## Cohesin subunit SA-1 (Stag1) in Mus musculus [Q9D3E6]

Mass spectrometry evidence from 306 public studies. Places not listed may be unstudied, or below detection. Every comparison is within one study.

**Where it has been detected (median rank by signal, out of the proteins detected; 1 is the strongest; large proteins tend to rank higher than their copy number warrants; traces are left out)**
  naive CD4+ T cells; #440 of 4200 (2 studies, 370 to 510)
  activated CD4+ T cells; #670 of 4600 (2 studies, 630 to 720)
  blood myeloid cells; #820 of 6000 (1 study)
  inhibitory forebrain neurons; #760 of 3800 (1 study)
  embryo head; #1200 of 7400 (1 study)
  hepatoma cells; #1400 of 8600 (1 study)
  spleen B cells; #1200 of 5900 (2 studies, 800 to 1500)
  spermatogonia; #1200 of 5900 (2 studies)
  glomeruli; #1600 of 9700 (1 study)
  colon epithelium (Mus musculus with Citrobacter rodentium); #1300 of 6300 (1 study)
  glomerular endothelial cells; #1000 of 4000 (1 study)
  cortical neurons (Mus musculus with West Nile virus); #1200 of 4800 (1 study)
  spermatocytes; #1500 of 7000 (1 study)
  ML-1 cells; #1500 of 7000 (1 study)
  orthotopic ovarian tumor; #550 of 930 (1 study)
  somites; #1600 of 7500 (1 study)
  activated B cells; #1700 of 7800 (2 studies, 1500 to 1900)
  mesangial cells; #1100 of 3500 (1 study)
  anterior presomitic mesoderm; #1700 of 7500 (1 study)
  B16-F10 cells; #1700 of 7400 (1 study)
  spinal cord macrophages; #1800 of 8400 (1 study)
  T cells; #1600 of 6100 (3 studies, 1000 to 2700)
  kidney glomerulus; #1900 of 8800 (1 study)
  NSC-34 cells; #1600 of 6300 (1 study)
  fibroblasts; #1700 of 6400 (2 studies, 1100 to 2300)
  diaphragm; #1700 of 6100 (1 study)
  cerebral cortex; #1800 of 7000 (3 studies, 1600 to 6000)
  N9 microglia; #1700 of 6300 (1 study)
  cortical projection neurons; #830 of 1400 (1 study)
  posterior presomitic mesoderm; #1900 of 7400 (1 study)
  activated splenocytes; #1600 of 5000 (1 study)
  lung tumor; #1500 of 4400 (1 study)
  E0771 cells; #1800 of 6000 (1 study)
  Th2 cells; #1900 of 7200 (2 studies, 1700 to 2100)
  naive CD8+ T cells; #1600 of 4700 (2 studies, 1500 to 1700)
  bone marrow inflammatory monocytes; #1900 of 6700 (1 study)
  B cells; #1800 of 6000 (3 studies, 750 to 2200)
  forebrain excitatory neurons; #1600 of 4700 (1 study)
  MutuDC cells; #1900 of 6400 (1 study)
  thymus; #2100 of 7900 (2 studies, 1700 to 2500)
  spinal cord stem cell cultures; #1700 of 4900 (1 study)
  liver endothelial cells; #1600 of 4100 (1 study)
  AML cells; #1900 of 5600 (1 study)
  liver sinusoidal endothelial cells; #2100 of 6500 (1 study)
  bone marrow pro/pre-B cells; #1700 of 4200 (1 study)
  pluripotent stem cells; #2200 of 7000 (1 study)
  spinal cord neural stem cells; #1900 of 5400 (1 study)
  CD4+ T cells; #2300 of 7100 (7 studies, 910 to 3800)
  Th17 cells; #1800 of 4600 (2 studies, 1500 to 2200)
  primary neurons; #2700 of 9200 (1 study)
  neocortex; #2000 of 5100 (1 study)
  muscle stem cells; #2100 of 5900 (2 studies, 1500 to 2800)
  forebrain; #2400 of 7600 (1 study)
  neural retina; #2200 of 6200 (2 studies, 1800 to 2600)
  lymph node T cells; #2300 of 7000 (1 study)
  CD8+ T cells; #2300 of 6800 (10 studies, middle half 1900 to 3000)
  MIN6 cells; #2200 of 5600 (2 studies, 1800 to 2600)
  blood progenitor cells; #2600 of 8300 (1 study)
  lineage-negative bone marrow cells; #1800 of 4000 (1 study)
  ovary; #2400 of 6900 (2 studies, 2200 to 2700)
  ear dermis; #1300 of 2000 (1 study)
  kidney medullary cells; #1900 of 4200 (1 study)
  cytotoxic T cells; #2400 of 6600 (5 studies, 2200 to 3300)
  cortical neurons; #2300 of 6000 (5 studies, 190 to 4600)
  microglia; #2400 of 6300 (7 studies, 1100 to 3200)
  neuroblastoma tumor; #2700 of 8200 (2 studies, 2400 to 3000)
  pancreas; #2600 of 7400 (2 studies, 1900 to 3300)
  subcutaneous adipose tissue; #2900 of 8700 (1 study)
  visceral adipose tissue; #2900 of 8700 (1 study)
  LM3 cells; #2400 of 5800 (1 study)
  cortical astrocytes; #2500 of 6500 (1 study)
  colon epithelial cells; #2700 of 7300 (2 studies, 2300 to 3100)
  embryonic stem cells; #2300 of 5100 (20 studies, middle half 1600 to 2500)
  cortical GFP-negative cells; #2000 of 3900 (2 studies)
  neural stem cells; #2600 of 6500 (2 studies, 2400 to 2700)
  brain endothelial cells; #2200 of 4900 (4 studies, 1200 to 3000)
  NIH-3T3 cells; #2600 of 6200 (4 studies, 2200 to 3100)
  bone marrow monocytes; #2100 of 4100 (1 study)
  cerebral microvessels; #1600 of 2300 (1 study)
  gastruloids; #2300 of 5000 (1 study)
  pancreatic epithelial cells; #2400 of 5400 (1 study)
  head; #2600 of 5800 (1 study)
  retina; #2600 of 5900 (6 studies, 590 to 4400)
  J774A.1 cells; #2600 of 5900 (1 study)
  natural killer cells; #2300 of 4600 (1 study)
  MH22a cells; #2800 of 6300 (1 study)
  quadriceps muscle; #2200 of 4000 (1 study)
  blood basophils; #2100 of 3700 (1 study)
  bone marrow; #3100 of 7600 (2 studies)
  bone marrow-derived macrophages; #2800 of 6300 (6 studies, 1700 to 4300)
  retinal progenitor cells; #2400 of 4700 (1 study)
  cardiac outflow tract; #2800 of 6200 (1 study)
  spleen; #3100 of 7500 (9 studies, middle half 2400 to 3700)
  testis; #3300 of 8400 (3 studies, 2800 to 5600)
  iKras PDAC cells; #2600 of 5100 (1 study)
  cerebellum; #2900 of 6300 (6 studies, 450 to 4000)
  podocytes; #2700 of 5500 (2 studies, 1600 to 3900)
  embryonic fibroblasts; #2900 of 6400 (14 studies, middle half 2600 to 3600)
  forearm bone; #2900 of 6400 (1 study)
  splenic red pulp macrophages; #3000 of 6400 (1 study)
  hematopoietic progenitor cells; #3000 of 6600 (1 study)
  brown adipose tissue; #3300 of 7900 (1 study)
  Hoxb8 progenitor cells; #2600 of 4800 (1 study)
  round spermatids; #3200 of 7000 (1 study)
  BMA3.1A7 cells; #2900 of 5500 (1 study)
  IMG microglial cells; #3400 of 7700 (2 studies, 2600 to 4200)
  BV-2 cells; #3000 of 6100 (2 studies, 2300 to 3700)
  femur; #3100 of 6200 (1 study)
  jejunum; #3400 of 7600 (2 studies, 3200 to 3600)
  bone marrow neutrophils; #2500 of 4100 (2 studies, 2400 to 2600)
  C2C12 cells; #3300 of 7200 (1 study)
  embryo; #3000 of 5700 (1 study)
  pelvis; #3100 of 6100 (1 study)
  submandibular gland; #2500 of 3900 (1 study)
  sublingual gland; #2500 of 3900 (1 study)
  LLC cells; #3000 of 5500 (1 study)
  peritoneal macrophages; #3300 of 6800 (1 study)
  osteoclasts; #2400 of 3500 (1 study)
  lung; #3300 of 6800 (10 studies, middle half 2700 to 3900)
  Pfa1 cells; #2600 of 4100 (1 study)
  calvaria; #2800 of 4600 (1 study)
  astrocytes; #3300 of 6200 (1 study)
  Hepa 1-6 cells; #3700 of 7800 (1 study)
  lung neutrophils; #2600 of 4000 (2 studies, 2400 to 2900)
  Ba/F3 cells; #3100 of 5300 (2 studies, 2900 to 3200)
  Paneth cells; #2800 of 4600 (1 study)
  kidney; #3400 of 6600 (12 studies, middle half 2700 to 3600)
  pancreatic islets; #3900 of 8400 (3 studies, 3700 to 5600)
  immortalized bone marrow-derived macrophages; #3100 of 5400 (2 studies, 2400 to 3800)
  stomach; #3700 of 7700 (2 studies, 3400 to 4000)
  Paneth cells (Mus musculus with Salmonella enterica); #2900 of 4600 (1 study)
  mIMCD-3 cells; #3100 of 5100 (2 studies, 2900 to 3200)
  MEF cells; #3100 of 5100 (1 study)
  intestinal epithelial cells; #3800 of 7300 (1 study)
  glomerulus; #3200 of 5300 (2 studies, 2400 to 4000)
  T-cell blasts; #2800 of 4100 (1 study)
  thoracic aorta; #4000 of 7900 (1 study)
  peritoneal mast cells; #3100 of 4700 (1 study)
  large intestine; #3900 of 7300 (1 study)
  marginal zone B cells; #3200 of 4900 (1 study)
  splenic marginal zone B cells; #3200 of 4900 (1 study)
  γδT17 cells; #3600 of 6100 (1 study)
  preosteoclasts; #3500 of 5600 (1 study)
  hepatocytes; #3900 of 7100 (2 studies, 3300 to 4500)
  pancreatic cancer cells; #3900 of 7100 (1 study)
  RAW264.7 cells; #3700 of 6200 (1 study)
  liver; #3900 of 6600 (19 studies, middle half 3200 to 4500)
  brain; #4300 of 8100 (6 studies, 2100 to 5100)
  immortalized macrophages; #3400 of 4900 (1 study)
  lung adenocarcinoma cells; #3600 of 5500 (1 study)
  sciatic nerve; #4100 of 7100 (2 studies, 4000 to 4300)
  heart; #3800 of 5900 (6 studies, 2000 to 4300)
  kidney tubules; #3800 of 6100 (2 studies, 3500 to 4100)
  pancreatic cancer organoids; #3600 of 5100 (1 study)
  epididymal white adipose tissue; #3800 of 5900 (2 studies, 3100 to 4600)
  subcutaneous white adipose tissue; #4200 of 7100 (2 studies, 4100 to 4400)
  CGR8 cells; #3900 of 6000 (1 study)
  small intestine; #3900 of 6000 (2 studies, 3400 to 4500)
  striatum; #4500 of 7800 (3 studies, 3800 to 4800)
  hippocampus; #4200 of 6700 (4 studies, 510 to 4800)
  ileum; #4000 of 6100 (1 study)
  lung fibroblasts; #4300 of 7100 (1 study)
  colon; #4900 of 8800 (3 studies, 3300 to 5100)
  distal colon; #4100 of 6000 (1 study)
  cultured microglia; #4500 of 7000 (1 study)
  gonadal adipose tissue; #4300 of 6400 (1 study)
  skeletal muscle; #4900 of 7500 (2 studies, 4000 to 5700)
  gonadal white adipocytes; #5000 of 7600 (1 study)
  intestine; #5200 of 8000 (1 study)
  hippocampal neurons; #5300 of 8000 (1 study)
  thalamus; #5700 of 8800 (1 study)

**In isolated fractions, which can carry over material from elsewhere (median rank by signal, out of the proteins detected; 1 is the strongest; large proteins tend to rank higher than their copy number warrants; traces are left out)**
  embryonic fibroblasts, chromatin gradient fraction 2; #120 of 1900 (1 study)
  forebrain excitatory neurons, nucleus; #350 of 2100 (1 study)
  C2C12 cells, nucleus; #610 of 5800 (1 study)
  liver, pericentric heterochromatin; #380 of 2100 (1 study)
  embryonic stem cells, nuclear extract; #610 of 3800 (1 study)
  pluripotent stem cells, chromatin; #740 of 5600 (1 study)
  embryonic stem cells, chromatin; #730 of 3900 (4 studies, 680 to 750)
  early differentiated embryonic stem cells, chromatin; #810 of 4200 (1 study)
  liver, nucleus; #670 of 2800 (1 study)
  brain, pericentric heterochromatin; #720 of 2800 (1 study)
  pancreas, soluble fraction; #960 of 4000 (1 study)
  embryonic stem cells, nucleus; #1200 of 4900 (2 studies, 790 to 1700)
  epiblast stem cells, chromatin; #1100 of 4000 (1 study)
  lung, nuclear extract; #1700 of 7400 (1 study)
  liver, nuclear extract; #1700 of 6500 (1 study)
  kidney, nuclear extract; #2100 of 7200 (1 study)

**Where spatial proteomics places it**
  nucleus, including nuclear pore complex; cortical neurons
  nuclear chromatin; E14TG2a cells
  chromatin; E14TG2a cells

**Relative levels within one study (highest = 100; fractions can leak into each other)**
  microglia 100, cultured microglia 13, BV-2 cells 5
  cerebellum 100, hippocampus 81, cerebral cortex 14
  brain 100, kidney 53, liver 42
  lung 100, spleen 83, bone marrow 83, small intestine 70, down to liver 31
  fractions of neural stem cells: nucleus 100, whole 24, cytosol 8
  cerebellum 100, olfactory bulb 68, septum 64, hippocampus 61, down to frontal cortex 47

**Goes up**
  wild-type C. rodentium-attached cells (6 dpi) vs uninfected — EpCAM+ colonic epithelial cells sorted from distal colon of C57BL/6 mice — 1.3× (n=3)
  CRM12 C. rodentium-attached cells (6 dpi) vs uninfected — EpCAM+ colonic epithelial cells sorted from distal colon of C57BL/6 mice — 1.4× (n=3)
  CYLD-deficient vs wild-type, day 4 of reprogramming — mouse embryonic fibroblasts and early iPSC colonies during reprogramming with Yamanaka factors — 1.6× (n=3)
  2i + LIF medium vs serum + LIF medium — chromatin purified by SPACE from 46C mouse embryonic stem cells — 2× (n=2)
  osmotic stress (sucrose 450 mosm/L, 24 h) vs control medium, both mock transfected — mouse embryonic fibroblast (MEF) cells — 1.8× (n=5)

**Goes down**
  LPS + IL-4 stimulation vs naive — primary B cells from mouse lymph nodes, activated in culture — 1.5× (n=3)
  activated vs naive — primary B cells from mouse lymph nodes — 1.7× (n=3)
  anti-CD40 + IL-4 (40 h) vs naive — B cells purified from lymph nodes of adult C57BL/6 mice — 1.7× (n=3)
  anti-IgM (40 h) vs naive — B cells purified from lymph nodes of adult C57BL/6 mice — 1.5× (n=3)
  anti-IgM + anti-CD40 (40 h) vs naive — B cells purified from lymph nodes of adult C57BL/6 mice — 1.7× (n=3)
  anti-IgM + anti-CD40 + IL-4 (40 h) vs naive — B cells purified from lymph nodes of adult C57BL/6 mice — 1.9× (n=3)
  anti-IgM + IL-4 (40 h) vs naive — B cells purified from lymph nodes of adult C57BL/6 mice — 2× (n=3)
  leukemia with heterozygous mutant IL7R vs control pro/pre-B cells — sorted CD45-intermediate B220-intermediate IgM-negative pro- and pre-B cell precursors from bone marrow of mice — 1.5× (n=3)
  leukemia with homozygous mutant IL7R vs control pro/pre-B cells — sorted CD45-intermediate B220-intermediate IgM-negative pro- and pre-B cell precursors from bone marrow of mice — 1.5× (n=3)
  CD3/CD28 stimulation for 48 h vs not stimulated, Foxk1 knockout — CD8+ T cells from wild-type mice — 1.6× (n=4)
  48 h of epiblast-like cell induction vs untreated — mouse embryonic stem cells (E14TG2a) differentiated towards epiblast-like cells — 2× (n=4)
  72 h of epiblast-like cell induction vs untreated — mouse embryonic stem cells (E14TG2a) differentiated towards epiblast-like cells — 1.9× (n=4)
  epiblast-like stem cells (72 h) vs 2iL ground state — mouse E14Tg2a embryonic stem cells — 2.1× (n=3)
  2iL to serum/LIF for 3 days vs 2iL — mouse E14Tg2a embryonic stem cells — 1.9× (n=3)
  2iL to serum/LIF for 7 days vs 2iL — mouse E14Tg2a embryonic stem cells — 1.5× (n=3)
  epiblast-like cells (48 h differentiation) vs naive embryonic stem cells, both wild type — epiblast-like cells differentiated for 48 h from mouse J1 embryonic stem cells vs naive mouse J1 embryonic stem cells cultured in 2i/LIF — 2.2× (n=3)
  48 h vs 0 h — mouse embryonic stem cell-derived gastruloids — 1.5× (n=3)
  72 h vs 0 h — mouse embryonic stem cell-derived gastruloids — 2.3× (n=3)
  96 h vs 0 h — mouse embryonic stem cell-derived gastruloids — 2.5× (n=3)
  120 h vs 0 h — mouse embryonic stem cell-derived gastruloids — 1.9× (n=3)
  Pam3CSK4 (100 ng/mL, 6 h) vs untreated — immortalized bone-marrow-derived macrophages from mice — 1.6× (n=3)
  differentiated enterocyte-like state (Wnt inhibition with IWP-2) vs crypt-like state (Wnt stimulation with CHIR99021) — mini-gut organoids grown from mouse Lgr5+ intestinal stem cells in Matrigel — 2× (n=3)
  differentiated (Wnt inhibition, IWP-2) vs crypt-like (Wnt stimulation, CHIR99021) — mini-gut organoids grown in Matrigel from mouse Lgr5+ intestinal stem cells — 2.1× (n=3)
  4 weeks vs 1 week of age — kidney of C57BL/6J mice — 1.7× (n=10)
  late 1-cell embryo vs MII oocyte — mouse oocytes and preimplantation embryos — quantified only in MII oocyte (n=3)
  C26 tumour-bearing cachexia vs PBS control, both vehicle-treated — liver of adult male CD2F1 mice — 1.7× (n=4)
  IL-4 vs untreated — cultured primary mouse mast cells — 1.7× (n=4)
  IgE and IL-4 vs untreated — cultured primary mouse mast cells — 3× (n=4)
  IgE and IL-33 vs untreated — cultured primary mouse mast cells — 1.6× (n=4)
  IL-4 and IL-33 vs untreated — cultured primary mouse mast cells — 2.4× (n=4)
  IgE, IL-4 and IL-33 vs untreated — cultured primary mouse mast cells — 3.7× (n=4)
  zygotene vs leptotene spermatocytes — sorted male germ cells from mouse testis — 1.6× (n=3)

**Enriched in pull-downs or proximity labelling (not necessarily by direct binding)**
  EdU pulse vs DMSO control, harvested immediately — streptavidin pull-downs of EdU-labelled DNA-bound proteins from murine polyomavirus-infected C57 mouse embryonic fibroblasts — quantified only in Pulse EdU (n=5)
  EdU pulse-chase (2 h) vs DMSO control with 2 h chase — streptavidin pull-downs of EdU-labelled DNA-bound proteins from murine polyomavirus-infected C57 mouse embryonic fibroblasts — 20× (n=5)
  TurboID pull-down vs general negative control — TurboID streptavidin pull-downs from mouse embryonic fibroblast cells — 5.5× (n=5)
  MBD1 MBD reader-BASU pull-down vs nuclear BASU alone — streptavidin pull-downs of nuclear lysates from mouse embryonic stem cells expressing BASU-tagged constructs — 2× (n=4)
  PROX1 pull-down vs IgG control — chromatin immunoprecipitates from formaldehyde-crosslinked liver of C57BL/6N mice — quantified only in PROX1 (n=4)
  BMAL1 pull-down vs IgG control, with benzonase — benzonase-treated chromatin immunoprecipitates from formaldehyde-crosslinked liver of C57BL/6N mice — 2.7× (n=4)
  FLAG-Egr1-uORF pull-down vs NIF control pull-down, with 1 h cLTP — anti-FLAG pull-downs from cultured mouse primary neurons — quantified only in uORF cLTP (n=3)

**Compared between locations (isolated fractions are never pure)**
  isolated brain endothelial cells vs full brain tissue — Mus musculus — 63× higher (n=4)
  cerebellum vs frontal cortex — Mus musculus — 2.1× higher (n=8)
  kidney vs brain — Mus musculus — 1.9× lower (n=2)
  liver vs brain — Mus musculus — 2.4× lower (n=2)
  nucleus vs whole cell input — mouse neural stem cells — 4.1× higher (n=4)
  nucleus vs cytosol — mouse neural stem cells — 12× higher (n=4)
  podocytes vs endothelial cells — Mus musculus — 1.9× lower (n=5)

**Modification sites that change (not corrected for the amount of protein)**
  S20 phosphorylation (Q9D3E6): Fgfr2 lacking exon 18 overexpression vs GFP — mouse NMuMG mammary epithelial cells stably expressing the indicated construct — 1.7× lower (n=4)
  S24 phosphorylation (Q9D3E6): JAK2 V617F vs wild-type JAK2, both untreated — mouse Ba/F3 pro-B cells expressing JAK2 — 2.2× higher (n=4)
  S24 phosphorylation (Q9D3E6): EPO vs untreated, wild-type JAK2 — mouse Ba/F3 pro-B cells expressing JAK2 — 1.6× lower (n=4)
  S24 phosphorylation (Q9D3E6): ruxolitinib and EPO vs EPO alone, wild-type JAK2 — mouse Ba/F3 pro-B cells expressing JAK2 — 2× higher (n=4)
  S24 phosphorylation (Q9D3E6): 72 h of epiblast-like cell induction vs untreated — mouse embryonic stem cells (E14TG2a) differentiated towards epiblast-like cells — 2.6× lower (n=4)
  S24 phosphorylation (Q9D3E6): Fgfr2 lacking exon 18 overexpression vs GFP — mouse NMuMG mammary epithelial cells stably expressing the indicated construct — 1.6× lower (n=4)
  T46 phosphorylation (Q9D3E6): HBSS starvation (1 h) vs fed DMEM, in ULK1-re-expressing cells — ULK1/ULK2 double knockout mouse embryonic fibroblasts — 1.7× lower (n=5)